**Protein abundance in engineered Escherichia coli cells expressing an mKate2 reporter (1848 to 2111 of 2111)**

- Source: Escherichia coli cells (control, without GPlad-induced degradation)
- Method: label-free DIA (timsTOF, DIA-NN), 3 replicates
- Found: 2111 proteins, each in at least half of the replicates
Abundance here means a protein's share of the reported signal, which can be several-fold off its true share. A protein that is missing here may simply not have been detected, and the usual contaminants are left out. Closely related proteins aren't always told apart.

gene_name	share (ppm)	found_in
tetC	8.2	2/3
BK292_20205	8.2	3/3
BK292_01500	8.2	3/3
traU	8.1	2/3
metR	8.1	2/3
yraN	8.1	3/3
cbpA	8.1	3/3
ydfH	8.1	3/3
BK292_05965	8.1	3/3
malX	8	3/3
btuF	8	3/3
ykgD	8	3/3
yobB	8	2/3
kduI	8	2/3
cysD	8	3/3
phoA	8	3/3
malY	8	3/3
BK292_14295	7.9	2/3
vsr	7.9	2/3
BK292_17315	7.9	3/3
BK292_04220	7.9	3/3
puuC	7.9	3/3
yjaB_2	7.9	3/3
BK292_18555	7.9	3/3
metE	7.8	3/3
ynjD	7.7	3/3
yfeW	7.7	2/3
focC	7.7	2/3
yeiH	7.7	3/3
ygaV	7.7	3/3
pqiC	7.6	3/3
csiE	7.5	3/3
sapB_1	7.5	3/3
eutL	7.4	3/3
fliG	7.4	3/3
basR	7.3	3/3
kpsD	7.3	3/3
kefB	7.3	3/3
potG	7.2	3/3
yihM	7.2	3/3
ydhR	7.1	2/3
BK292_02570	7.1	3/3
baeS	7.1	3/3
chbG	7.1	3/3
BK292_26690	7.1	3/3
thiK	7	3/3
mhpC	7	2/3
lpxB	7	3/3
rspB	7	2/3
ptrB	7	3/3
menE	6.9	3/3
A9X72_07560	6.9	2/3
mngR	6.9	3/3
otsB	6.8	2/3
hcp	6.8	2/3
wecD	6.6	3/3
BK292_26705	6.6	3/3
glcE	6.6	3/3
dhaR	6.6	3/3
BK292_18405	6.6	2/3
nrfA	6.6	2/3
yfcG	6.5	3/3
ygjH	6.5	3/3
BK292_16385	6.4	3/3
hisM	6.4	3/3
pcaF	6.3	3/3
kdpB	6.3	3/3
yqjK	6.3	3/3
rpmD	6.3	3/3
dgcM	6.3	3/3
nhaR	6.3	3/3
ydhS	6.2	2/3
fumB	6.2	3/3
BK292_19870	6.2	2/3
nagB_2	6.2	3/3
csrA	6.1	2/3
eutB	6.1	2/3
BK292_14460	6.1	3/3
BK292_05950	6.1	3/3
xni	6.1	3/3
yihN	6	2/3
yhhJ	6	3/3
zapC	6	3/3
rnt	5.9	3/3
glcD	5.9	3/3
proX	5.9	3/3
BK292_12590	5.9	2/3
fdnG_2	5.9	2/3
pabC	5.9	3/3
dpiA	5.8	3/3
BK292_08175	5.8	3/3
qseB	5.8	3/3
yihL	5.8	3/3
mltF	5.8	3/3
ypfG	5.8	3/3
yecC	5.7	3/3
nei	5.7	3/3
ydfZ	5.7	3/3
bluF	5.7	3/3
BK292_22240	5.7	3/3
xylG	5.7	3/3
BK292_15500	5.6	3/3
atoD_2	5.6	3/3
pqiA	5.6	3/3
ilvM	5.5	2/3
nadB	5.5	3/3
dinG	5.4	3/3
ycbK	5.4	3/3
purD	5.4	3/3
metF	5.3	3/3
BK292_04050	5.3	3/3
alx	5.3	3/3
mdtC	5.3	3/3
ybjJ	5.2	3/3
pdeL	5.2	3/3
viaA	5.2	3/3
BK292_15985	5.2	3/3
mobA	5.1	3/3
ydjY	5.1	2/3
ygcP	5	2/3
hemA	5	3/3
BK292_07200	5	2/3
BK292_15490	5	3/3
ylbE	5	3/3
yfbF	5	3/3
fliF	4.9	2/3
A9X72_09050	4.9	3/3
BK292_13115	4.9	3/3
astB	4.9	3/3
bcsQ	4.9	2/3
bcsE	4.9	3/3
yebF	4.8	3/3
gutB_1	4.8	2/3
arnB	4.8	3/3
BK292_07640	4.8	3/3
araC	4.7	3/3
fucR	4.7	3/3
ccmA	4.7	3/3
yhaK	4.7	2/3
cobU	4.7	3/3
aat	4.6	3/3
BK292_08450	4.6	3/3
yhaV	4.6	3/3
glsA	4.5	3/3
sbcD	4.5	2/3
cbrC	4.4	3/3
phoE	4.4	3/3
kefC	4.4	3/3
BK292_18875	4.3	2/3
hcaD	4.3	3/3
agaR	4.2	3/3
dsdA	4.2	3/3
bsmA	4.2	2/3
cho	4.2	3/3
yqeF	4.1	3/3
argC	4	3/3
menI	4	3/3
hemP	3.9	3/3
ada	3.9	3/3
ycjY_1	3.9	3/3
mcbR	3.8	3/3
creC	3.8	3/3
yhdN	3.8	3/3
bcsA	3.7	3/3
rbn	3.7	3/3
BK292_01090	3.7	2/3
yhbS	3.6	3/3
phoH	3.6	3/3
hdfR	3.6	2/3
melR	3.6	2/3
ychO	3.6	3/3
BK292_15430	3.5	3/3
ygaV_1	3.5	2/3
flhA	3.5	2/3
hcr	3.5	2/3
paaK	3.4	2/3
exoX	3.4	2/3
dgoD	3.4	3/3
ophA1	3.4	3/3
clsC	3.4	2/3
dppB	3.4	3/3
evgA	3.3	3/3
thiG	3.3	3/3
acrE	3.3	3/3
BK292_17215	3.3	3/3
repA	3.3	2/3
yeaW	3.2	2/3
alkB	3.2	3/3
agaS	3.2	3/3
citF	3.2	3/3
BK292_15670	3.2	2/3
tdcB	3.2	3/3
rssB	3.2	3/3
gcl	3.1	3/3
lpxH	3.1	2/3
ydcY	3.1	2/3
dmsB	3.1	2/3
kdgK_1	3.1	2/3
tsaE	3	3/3
fsa	3	3/3
dacD	2.8	2/3
yahG	2.8	3/3
thiC	2.8	3/3
BK292_27050	2.7	2/3
phrB	2.7	2/3
yicI	2.7	3/3
fcl	2.6	2/3
dosC	2.6	3/3
btuD	2.5	3/3
hcrA_3	2.5	3/3
fucK	2.5	3/3
BK292_00285	2.5	2/3
ycaM	2.4	2/3
fliI	2.4	3/3
BK292_06020	2.4	3/3
pbpC	2.3	3/3
ygcE	2.2	2/3
guaD	2.2	3/3
yqjF	2.2	3/3
ydiV	2.2	2/3
ymdF	2.1	2/3
ycgX	2.1	2/3
cyoE	2.1	2/3
hybB	2.1	3/3
livK	2.1	2/3
rafA_2	2.1	3/3
BK292_04455	2.1	2/3
exuT	2	2/3
hybO	2	3/3
ssuD1	2	2/3
iraP	2	3/3
BK292_18535	2	3/3
hcaE	1.9	3/3
pdeC	1.9	2/3
ais	1.8	3/3
BK292_04180	1.8	2/3
BK292_22510	1.8	2/3
BK292_05690	1.7	2/3
argB	1.7	2/3
ynjF	1.6	3/3
ruvB	1.6	3/3
BK292_06735	1.6	2/3
ymgA	1.4	3/3
uidC	1.4	3/3
fliH	1.4	2/3
BK292_25305	1.4	2/3
tauD	1.4	2/3
BK292_04015	1.3	2/3
BK292_08125	1.3	2/3
mpaA	1.3	2/3
ybaB	1.3	2/3
feaB	1.2	2/3
rcnR	1.1	3/3
ampE	1.1	3/3
BK292_10815	1.1	2/3
yjiE	0.99	3/3
BK292_08460	0.96	2/3
ygbA	0.87	3/3
paaB	0.86	2/3
BK292_06015	0.8	2/3
ygfK	0.79	2/3
yoaE	0.72	2/3
cas7e	0.58	2/3
tsaA	0.56	2/3